**12,13-Epoxy-11-oxo-9-octadecenoic acid**

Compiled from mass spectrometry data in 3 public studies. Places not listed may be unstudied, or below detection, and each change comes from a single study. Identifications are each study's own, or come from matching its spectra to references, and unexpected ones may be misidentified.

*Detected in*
blood plasma (Homo sapiens)	2 studies
liver (Mus musculus)	1 study

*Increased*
tx-j Atp7b mutant (Wilson disease model) vs C3H control, in liver of 16-week-old C3H mice: 2.2× (n=12)